Title: Streptomyces coelicolor arc Proteasome-associated ATPase

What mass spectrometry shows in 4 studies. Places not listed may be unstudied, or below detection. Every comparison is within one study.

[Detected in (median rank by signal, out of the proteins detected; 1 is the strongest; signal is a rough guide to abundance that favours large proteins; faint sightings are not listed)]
cultured cells	#120 of 1900 (4 studies, 110 to 290)

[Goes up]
mycelium of Streptomyces coelicolor M145 from batch fermentations; 41 h vs 29 h after inoculation (after vs before phosphate depletion): 2.6-fold (n=3)
mycelium of Streptomyces coelicolor M1152 from batch fermentations; 65 h vs 33 h after inoculation (after vs before phosphate depletion): 2.8-fold (n=3)